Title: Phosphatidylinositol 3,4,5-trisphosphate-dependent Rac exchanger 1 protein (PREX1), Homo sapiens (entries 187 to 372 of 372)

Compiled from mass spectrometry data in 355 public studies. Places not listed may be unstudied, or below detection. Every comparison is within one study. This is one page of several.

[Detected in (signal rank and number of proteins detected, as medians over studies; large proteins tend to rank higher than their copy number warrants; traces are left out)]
  SW1990 cells	rank 3800 of 7000 (1 study)
  HFFF2 cells (Homo sapiens with Human betaherpesvirus 5)	rank 3700 of 6800 (1 study)
  placenta barrier model	rank 3800 of 7000 (1 study)
  mesenchymal stem cells	rank 3800 of 6900 (2 studies, 2800 to 4900)
  PANC-1 cells	rank 4300 of 8500 (2 studies, 4200 to 4400)
  microglia	rank 4000 of 7200 (1 study)
  SK-MEL-28 cells	rank 4900 of 11000 (1 study)
  embryonic stem cells	rank 4600 of 9300 (2 studies, 3100 to 6000)
  SD-1 cells	rank 3600 of 5700 (1 study)
  cerebral organoids	rank 4000 of 6800 (4 studies, 3100 to 4900)
  iPSC-derived cardiac cells	rank 4000 of 6800 (1 study)
  pancreatic islets	rank 4000 of 6900 (1 study)
  U-937 cells	rank 3900 of 6500 (2 studies, 3000 to 4800)
  bone marrow plasma cells	rank 3900 of 5900 (1 study)
  liver sinusoidal endothelial cells	rank 4100 of 6800 (1 study)
  colorectal tumor	rank 5000 of 10000 (1 study)
  craniopharyngioma	rank 3700 of 5300 (1 study)
  RS4;11 cells	rank 3900 of 5800 (1 study)
  Kasumi-1 cells	rank 4000 of 5900 (1 study)
  ovarian tumor	rank 4400 of 7300 (3 studies, 4000 to 6100)
  mammary xenograft tumor (Homo sapiens with Mus musculus)	rank 4700 of 8100 (1 study)
  LP-1 cells	rank 4700 of 8100 (1 study)
  A375R cells	rank 3900 of 5600 (1 study)
  Jurkat cells	rank 4600 of 7500 (1 study)
  head and neck squamous cell carcinoma tumor	rank 5100 of 9200 (1 study)
  lung tumor	rank 4400 of 6600 (3 studies, 2700 to 4500)
  lymphoma cell lines	rank 5200 of 9100 (1 study)
  embryoid bodies	rank 4700 of 7200 (1 study)
  A549-ACE2 cells	rank 4400 of 6300 (1 study)
  HFFF2 cells	rank 4500 of 6700 (1 study)
  pancreatic neuroendocrine neoplasm	rank 4700 of 7000 (1 study)
  induced pluripotent stem cells	rank 5000 of 8000 (6 studies, 4300 to 6600)
  adrenal gland	rank 4600 of 6900 (2 studies, 4200 to 5100)
  BT-549 cells	rank 4800 of 7000 (1 study)
  thoracic aorta	rank 4800 of 6800 (1 study)
  HCT116 cells	rank 5900 of 9900 (2 studies, 4300 to 7500)
  HFFF-TERT fibroblasts (Homo sapiens with Human betaherpesvirus 5)	rank 5300 of 7800 (1 study)
  LPS141 cells	rank 5500 of 8200 (1 study)
  SK-MEL-2 cells	rank 5600 of 8000 (1 study)
  MAST109 cells	rank 5900 of 8700 (1 study)
  JJN-3 cells	rank 5800 of 8400 (1 study)
  KCNR cells	rank 6000 of 8700 (1 study)
  foreskin fibroblasts	rank 6100 of 9000 (1 study)
  LS180 cells	rank 6900 of 11000 (1 study)

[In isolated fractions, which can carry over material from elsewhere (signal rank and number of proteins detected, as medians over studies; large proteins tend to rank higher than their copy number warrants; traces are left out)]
  MCF-7 cells, extracellular vesicles	rank 220 of 2000 (2 studies, 210 to 220)
  angular gyrus, sarkosyl-insoluble fraction	rank 760 of 7500 (1 study)
  spinal cord, synaptoneurosomes	rank 850 of 5500 (1 study)
  primary NK cells, extracellular vesicles	rank 500 of 1700 (1 study)
  iPSC-derived cortical neurons, insoluble fraction	rank 840 of 3200 (1 study)
  cerebral cortex, microvessels	rank 1800 of 6100 (1 study)

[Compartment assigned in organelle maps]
  cytosol	THP-1 cells, iNeurons
  nucleus (UniProt gives cytoplasm and cytosol)	NCI-H1568 cells
  cytosol, including cytoskeleton	MCF7 cells

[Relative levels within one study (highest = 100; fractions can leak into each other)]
  bone cancer cell lines 100, breast cancer cell lines 100, haematopoietic and lymphoid cancer cell lines 80, thyroid cancer cells 78, down to soft tissue cancer cell lines 35
  SK-BR-3 cells 100, LCC2 cells 39, MCF7 cells 26, HCC1569 cells 15, down to HCC1187 cells 13
  T47D cells 100, MCF7 cells 91, HCC1419 cells 81, MDA-MB-157 cells 37, down to HCC38 cells 25
  HCC2157 cells 100, HCC1599 cells 82, MDA-MB-453 cells 61, SUM185PE cells 58, down to MDA-MB-231 cells 37
  Kupffer cells 100, liver sinusoidal endothelial cells 8
  SKM-1 cells 100, OCI-AML3 cells 76, MM1 cells 70, PL-21 cells 65, down to KG-1a cells 4
  TALL-104 cells 100, TMD5 cells 65, COG-LL-355h cells 62, MHH-CALL-4 cells 56, down to Jurkat cells 10
  COR-L24 cells 100, SU.86.86 cells 1
  MCF7 cells 100, LPS141 cells 3, SK-MEL-2 cells 3, SK-MEL-147 cells 2, down to Jurkat cells 1
  MCF7 cells 100, U2OS cells 1, HepG2 cells 1, LNCaP cells 1, down to HEK293 cells 1

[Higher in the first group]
  human acute myeloid leukaemia cells | TGS1 knockdown vs control shRNA | 1.7× (n=3)
  primary human brain astrocytes cultured from healthy cortical tissue | SARS-CoV-2 infection vs mock | 1.6× (n=3)
  brain microvessels isolated from post-mortem human cortex | development group (neonates and infants) vs children and adults | 1.7× (n=10)
  human cerebral organoids derived from stem cells | day 25 vs day 0 of differentiation | 1.6× (n=4)
  human cerebral organoids derived from stem cells | day 43 vs day 0 of differentiation | 1.7× (n=4)
  human cerebral organoids derived from stem cells | day 70 vs day 0 of differentiation | 1.7× (n=4)
  human cerebral organoids derived from stem cells | day 120 vs day 0 of differentiation | 1.6× (n=4)
  10-week cortical organoids differentiated from human induced pluripotent stem cells vs human induced pluripotent stem cells (UCLiOO017-A-1 line) | cortical organoids (IDMA medium) vs undifferentiated iPSCs | 14× (n=3)
  10-week cortical organoids differentiated from human induced pluripotent stem cells vs human induced pluripotent stem cells (UCLiOO017-A-1 line) | cortical organoids (BrainPhys medium) vs undifferentiated iPSCs | 20× (n=3)
  cultured human cells (FamC set) | Torin plus CK2 inhibitor vs Torin alone | 1.8× (n=4)
  human neocortex-derived neuroepithelial stem cell cultures | 90 days of differentiation vs undifferentiated stem cells | 1.9× (n=3)
  embryoid bodies differentiated from human hi12 iPSCs vs human hi12 induced pluripotent stem cells | embryoid bodies vs iPSCs | 3.2× (n=3)
  human HL-60 acute myeloid leukemia cells | venetoclax-azacitidine resistant subline vs parental | quantified only in resistant (n=4)
  human HL-60 clone 15 cells | sodium butyrate (0.5 mM, 5 days) vs undifferentiated | 2× (n=4)
  human HL-60 clone 15 cells | sodium butyrate plus IL-5 (5 days) vs undifferentiated | 2× (n=4)
  human hiPSC-derived Ngn2-induced neurons vs human hiPSCs | Ngn2-induced neurons (18 days) vs hiPSCs | 7× (n=2)
  human iPSC-derived NGN2-induced glutamatergic neurons | differentiation time point 10 vs time point 1 | 6.1× (n=2)
  H9 human embryonic stem cells differentiating into induced neurons by NGN2 induction | day 2 vs day 0 of neuronal differentiation | 1.9× (n=2)
  H9 human embryonic stem cells differentiating into induced neurons by NGN2 induction | day 4 vs day 0 of neuronal differentiation | 2.1× (n=2)
  H9 human embryonic stem cells differentiating into induced neurons by NGN2 induction | day 6 vs day 0 of neuronal differentiation | 4.6× (n=2)
  H9 human embryonic stem cells differentiating into induced neurons by NGN2 induction | day 8 vs day 0 of neuronal differentiation | 5.3× (n=2); this study has 2 more such comparisons
  human iPSC-derived cells carrying doxycycline-inducible NGN2, cultured feeder-free | day 7 of neuronal induction vs undifferentiated iPSCs | 3× (n=3)
  human iPSC-derived cells carrying doxycycline-inducible NGN2, cultured feeder-free | day 14 of neuronal induction vs undifferentiated iPSCs | 3.6× (n=3)
  human KOLF2.1J iPSCs differentiated into neurons in culture | day 3 of neuronal differentiation vs undifferentiated iPSCs | 3.9× (n=5)
  human KOLF2.1J iPSCs differentiated into neurons in culture | day 7 of neuronal differentiation vs undifferentiated iPSCs | 10× (n=5)
  human KOLF2.1J iPSCs differentiated into neurons in culture | day 10 of neuronal differentiation vs undifferentiated iPSCs | 11× (n=5)
  human KOLF2.1J iPSCs differentiated into neurons in culture | day 14 of neuronal differentiation vs undifferentiated iPSCs | 7.4× (n=5); this study has 2 more such comparisons
  human NGN3-inducible iPSC-derived neurons (NGN3m line) differentiated in culture | day 3 vs day 0 of doxycycline-induced NGN3 differentiation | quantified only in Day 3 (n=3)
  human NGN3-inducible iPSC-derived neurons (NGN3m line) differentiated in culture | day 5 vs day 0 of doxycycline-induced NGN3 differentiation | quantified only in Day 5 (n=3)
  human NGN3-inducible iPSC-derived neurons (NGN3m line) differentiated in culture | day 5 vs day 3 of doxycycline-induced NGN3 differentiation | 1.7× (n=3)
  human JMSU1 bladder cancer cells | erdafitinib-resistant vs parental | 1.9× (n=3)
  human K029A melanoma cells | chronic BRAF-inhibitor resistant vs parental, both DMSO-treated | 4.1× (n=3)
  liver tissue from patients with hepatocellular carcinoma | hepatocellular carcinoma tumor vs adjacent non-tumor tissue | 2.1× (n=124)
  immune cell-depleted cell pellets (tumor, hepatocyte and stromal cells) from liver tissue of patients with hepatocellular carcinoma | hepatocellular carcinoma tumor vs adjacent non-tumorous liver | 2.2× (n=29)
  human LUHMES cells differentiated towards neurons in culture | day 15 of differentiation vs day 0, wild type | 3.2× (n=3)
  human MCF7 breast cancer cells | long-term estrogen-deprived (LTED) vs parental, both serum-starved and unstimulated | 4.6× (n=3)
  human MCF7 breast cancer cells | tamoxifen-resistant (TAMR) vs parental, both serum-starved and unstimulated | 1.6× (n=3)
  human MCF7 breast cancer cells | long-term estrogen-deprived (LTED) cells in their own estrogen-free medium vs parental cells in normal medium | 7.2× (n=3)
  human MCF7 breast cancer cells | tamoxifen-resistant (TAMR) cells with 4-hydroxytamoxifen vs parental cells in normal medium | 2.3× (n=3)
  human MCF7 breast cancer cells | long-term estrogen deprivation vs parental regular medium | 7.9× (n=3)
  primary human monocyte-derived macrophages differentiated in vitro from blood CD14+ monocytes | M2a (M-CSF, then IL-4 and IL-13) vs M1 (GM-CSF, then LPS and IFN-γ) | 4.7× (n=4)
  primary human monocyte-derived macrophages differentiated in vitro from blood CD14+ monocytes | M2c (M-CSF, then IL-10) vs M1 (GM-CSF, then LPS and IFN-γ) | 6× (n=4)
  hSYN1::dTomato-positive cells FACS-sorted from telencephalic organoids grown from human H9 dual reporter stem cells | day 120 vs day 40 in hSYN1::dTomato+ neurons | 1.5× (n=3)
  human OCI-Ly18 diffuse large B cell lymphoma cells | EZH2 inhibitor vs DMSO | 3.2× (n=4)
  human OCI-Ly18 diffuse large B cell lymphoma cells | DOT1L inhibitor plus EZH2 inhibitor vs DMSO | 4.1× (n=4)
  human PANC-1 pancreatic cancer cells | RMC-7977 (24 h) vs DMSO | 1.6× (n=3)
  laser-microdissected cells from formalin-fixed prostate tissue of a patient with signet ring cell carcinoma | signet ring carcinoma cells vs non-cancerous epithelial cells | quantified only in signet ring cells (n=3)
  human ReNcell neural stem cells differentiated into neurons | day 3 vs day 0 of neuronal induction, 2D culture | 1.4× (n=2)
  in vitro differentiated human SGBS adipocytes | rosiglitazone vs DMSO (4 days) | 2.4× (n=4)
  in vitro differentiated human SGBS adipocytes | 10 µM TBBPS vs DMSO (4 days) | 1.6× (n=4)
  in vitro differentiated human SGBS adipocytes | 10 µM TCBPS vs DMSO (4 days) | 1.8× (n=4)
  in vitro differentiated human SGBS adipocytes | rosiglitazone vs DMSO (8 days) | 3× (n=3); this study has 2 more such comparisons
  sonicate fluid from arthroplasty components removed at revision surgery from people | periprosthetic joint infection vs non-infectious arthroplasty failure | 7.1× (n=24)
  intact dorsal forebrain-enriched telencephalic organoids grown from human H9 embryonic stem cells | day 60 vs day 40 | 1.5× (n=3)
  human U1 promonocytic cells latently infected with HIV-1 | DON vs untreated | 1.8× (n=3)
  human U1 promonocytic cells latently infected with HIV-1 | DON plus prostratin vs untreated | 2.2× (n=3)
  human U937 promonocytic cells | DON plus prostratin vs untreated | 1.3× (n=3)
  tissue-engineered human veins | reconditioning with whole blood vs decellularized | 1.5× (n=15)

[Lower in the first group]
  human ASC/TERT1 adipose-derived mesenchymal stem cells carrying an empty vector | osteogenic induction for 14 days vs growth medium (day 0), mock control cells | 2.6× (n=3)
  primary B cells isolated from human peripheral blood and cultured | EBV infection (2 days) vs uninfected | 1.7× (n=3)
  primary B cells isolated from human peripheral blood and cultured | EBV infection (4 days) vs uninfected | 1.6× (n=3)
  primary B cells isolated from human peripheral blood and cultured | EBV infection (7 days) vs uninfected | 1.3× (n=3)
  human neural stem cells differentiated in culture for 14 days vs human neural stem cells in culture | 14 days of differentiation (PBS) vs undifferentiated | 1.6× (n=3)
  human neocortex-derived neuroepithelial stem cell cultures | 120 days of differentiation vs undifferentiated stem cells | 2.8× (n=2)
  laser-microdissected epithelial cells from human fallopian tube lesions and high-grade serous carcinoma | STIL vs FOXJ1-negative epithelium | 1.9× (n=8)
  human HT-1080 cells | NCGC-6782 (1 µM, 24 h) vs DMSO | 2.3× (n=4)
  human IMR90 lung fibroblasts | replicative senescence vs proliferative, both treated with 8 uM Bortezomib for 4 h | 1.6× (n=4)
  human iPSC-derived cardiomyocytes | day 60 vs day 5 of maturation, wild type | 36× (n=3)
  human iPSC-derived cardiomyocytes | day 60 vs day 5 of maturation, cTnC D65A mutant | 44× (n=3)
  human induced pluripotent stem cells differentiated into keratinocytes in culture | day 17 of differentiation vs day 0 | quantified only in Day 0 (n=5)
  human Ff-I01 iPSCs differentiated into hepatocyte-like cells in 2D culture | day 7 of differentiation vs day 0 iPSCs | 1.7× (n=3)
  human Ff-I01 iPSCs differentiated into hepatocyte-like cells in 2D culture | day 9 of differentiation vs day 0 iPSCs | 1.7× (n=3)
  human Ff-I01 iPSCs differentiated into hepatocyte-like cells in 2D culture | day 17 of differentiation vs day 0 iPSCs | 4.3× (n=2)
  human Ff-I01 iPSCs differentiated into hepatocyte-like cells in 2D culture | day 21 of differentiation vs day 0 iPSCs | 2.9× (n=3)
  human JeKo-1 mantle cell lymphoma cells with CRISPR activation | CTL019 CAR-T cells (3 days) vs no CAR-T cells, non-targeting control | 1.6× (n=3)
  human LX2 hepatic stellate cells | 25% cell-free amniotic fluid vs none, both with TGFb | 1.6× (n=3)
  monocyte-derived myeloid cells from healthy human blood donors vs monocytes from healthy human blood donors | M1 macrophages vs monocytes | 2.4× (n=3)
  monocyte-derived myeloid cells from healthy human blood donors vs monocytes from healthy human blood donors | M2 macrophages vs monocytes | 2.2× (n=3)
  human MCF-7 breast cancer cells | FGF2 (24 h) vs control | 2.6× (n=3)
  human MCF-7 breast cancer cells | FGF4 (24 h) vs control | 2.6× (n=3)
  human MCF-7 breast cancer cells FACS-sorted from 3D spheroids | co-culture with neural progenitor cells vs spheroids alone | 1.3× (n=4)
  human MDA-MB-231 triple-negative breast cancer cells | TR-57 (150 nM, 48 h) vs DMSO vehicle | 1.5× (n=11)
  monocyte-derived myeloid cells from healthy human blood donors | CAF-induced MDSC vs immature dendritic cells | 1.7× (n=3)
  pancreatic cells differentiated in vitro from human embryonic stem cell line HUES8 | day 59 duct-like organoids vs day 13 pancreatic progenitors | 1.7× (n=3)
  human SK-BR-3 breast cancer cells | lapatinib plus human serum vs lapatinib alone | 1.6× (n=2)
  human SKBR3 cells | 10-fold excess cysteine vs complete medium (24 h) | 1.5× (n=3)
  sputum of adults and adolescents | primary ciliary dyskinesia vs cystic fibrosis before therapy | 2.2× (n=29)
  sputum of people with cystic fibrosis | ELX/TEZ/IVA treatment vs baseline before treatment | 1.9× (n=23)
  patient-derived SU-DIPGXIII diffuse midline glioma cells | FB23-2 (8 µM, 24 h) vs DMSO | quantified only in DMSO control (n=3)
  in vitro stimulated primary human T cells | chronic vs acute stimulation at day 8 | 1.8× (n=3)
  PMA-differentiated human THP-1 macrophages | MVA infection with cytosine arabinoside (12 h) vs mock-infected (12 h) | 1.3× (n=2)
  PMA-differentiated human THP-1 macrophages vs human THP-1 cells | PMA-differentiated M0 macrophages vs undifferentiated THP-1 monocytes | 1.7× (n=3)
  human U2OS cells | EL133 vs DMSO | 1.6× (n=4)
  human UM-Chor1 chordoma cells expressing Cas9 | TBXT-inhibiting DARPin D4 vs control DARPin E3_5, both with non-targeting sgRNA | 4.6× (n=3)
  human UM-Chor1 chordoma cells expressing Cas9 | TBXT-inhibiting DARPin D4 vs control DARPin E3_5, both with IGFBP3 knockout | 5.3× (n=3)
  human WERI-RB1 retinoblastoma cells | etoposide-resistant WERI-ETOR vs parental WERI-RB1 | 1.6× (n=5)

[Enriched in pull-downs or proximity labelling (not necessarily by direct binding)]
  streptavidin pull-downs after antibody-targeted ProtA-Turbo biotinylation in human MCF7 cells | H3K9me3-targeted ProtA-Turbo vs IgG-targeted control | quantified only in H3K9me3 targeted (n=3)
  RIME pull-downs from human MCF-7 cells | TRIM24 pull-down vs IgG | 4.4× (n=4)
  streptavidin pull-downs from human U2OS cells expressing myc-BirA* constructs | myc-BirA*-TLE1 proximity labelling vs myc-BirA* alone | quantified only in TLE1 bait (n=2)
  streptavidin pull-downs from human U2OS cells expressing myc-BirA* constructs | myc-BirA*-TLE3 proximity labelling vs myc-BirA* alone | quantified only in TLE3 bait (n=2)

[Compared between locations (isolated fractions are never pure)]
  Homo sapiens CD4+ T cells | nucleus vs cytosol, resting cells | 3.5× lower (n=3)
  Homo sapiens CD4+ T cells | membrane/organelle fraction vs cytosol, resting cells | 2.9× lower (n=3)
  laser-microdissected epithelial cells from human fallopian tube lesions and high-grade serous carcinoma | FOXJ1-positive vs FOXJ1-negative epithelium | 2.2× lower (n=25)
  sorted cells of the IDH1-mutant astrocytoma-derived line LGG275 after growth factor withdrawal | CD44-negative GLAST-negative oligodendrocyte-like cells vs CD44-positive GLAST-positive astrocyte-like cells | 3.1× lower (n=3)
  Homo sapiens | low-density vs normal-density neutrophils, both from G-CSF-treated donors | 3.1× lower (n=6)
  Homo sapiens | hSYN1::dTomato+ neurons vs SOX2::EGFP+ progenitors at day 60 | 1.4× higher (n=3)

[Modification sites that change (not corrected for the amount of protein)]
  S1001 phosphorylation (Q8TCU6): human BT-474 cells | 10% serum (10 min) vs untreated | 2.1× lower (n=4)
  S1001 phosphorylation (Q8TCU6): human MCF7 breast cancer cells | long-term estrogen-deprived (LTED) vs parental, both serum-starved and unstimulated | 12× higher (n=3)
  S1159 phosphorylation (Q8TCU6): human MCF7 breast cancer cells | long-term estrogen-deprived (LTED) vs parental, both serum-starved and unstimulated | 6.7× higher (n=3)
  S1182 phosphorylation (Q8TCU6): human BT-474 cells | 10% serum (10 min) vs untreated | 1.6× higher (n=4)
  S1182 phosphorylation (Q8TCU6): human cardiac myocytes (HCM) in culture | 10% serum (10 min) vs untreated | 4.9× higher (n=4)
  S1182 phosphorylation (Q8TCU6): human MCF7 breast cancer cells | long-term oestrogen deprivation (LTED) vs estradiol-supplemented wild type | 3.5× higher (n=3)
  S1195 phosphorylation (Q8TCU6): human MCF7 breast cancer cells | long-term estrogen-deprived (LTED) cells in their own estrogen-free medium vs parental cells in normal medium | 12× higher (n=3)
  S1200 phosphorylation (Q8TCU6): human MCF7 breast cancer cells | long-term estrogen-deprived (LTED) cells in their own estrogen-free medium vs parental cells in normal medium | 6.1× higher (n=3)
  S1272 phosphorylation (Q8TCU6): human MCF7 breast cancer cells | long-term estrogen-deprived (LTED) vs parental, both serum-starved and unstimulated | 9.1× higher (n=3)
  S319 phosphorylation (Q8TCU6): human BL-2 Burkitt lymphoma cells | 30 min anti-IgM stimulation vs unstimulated, both with DMSO solvent | 1.7× higher (n=2)
  S319 phosphorylation (Q8TCU6): human cardiac myocytes (HCM) in culture | 10% serum (10 min) vs untreated | 1.7× higher (n=4)
  S319 phosphorylation (Q8TCU6): human ML-1 cells | 10% serum (10 min) vs untreated | 2.1× higher (n=4)
  S436 phosphorylation (Q8TCU6): human MCF7 breast cancer cells | palbociclib-resistant vs palbociclib-sensitive, both LTED in oestrogen-deprived medium | 5.4× higher (n=3)
  S436 phosphorylation (Q8TCU6): human MCF7 breast cancer cells | long-term oestrogen deprivation (LTED) vs estradiol-supplemented wild type | 4.6× higher (n=3)
  S834 phosphorylation (Q8TCU6): human MCF7 breast cancer cells | long-term estrogen-deprived (LTED) vs parental, both serum-starved and unstimulated | 4.7× higher (n=3)
  Y525 phosphotyrosine (Q8TCU6): human TMD8 lymphoma cells expressing BTK | BTK L528W vs wild-type BTK, both DMSO-treated | 1.3× lower (n=2)
  Y525 phosphotyrosine (Q8TCU6): human TMD8 lymphoma cells expressing BTK | pirtobrutinib vs DMSO in wild-type BTK cells | 1.3× lower (n=2)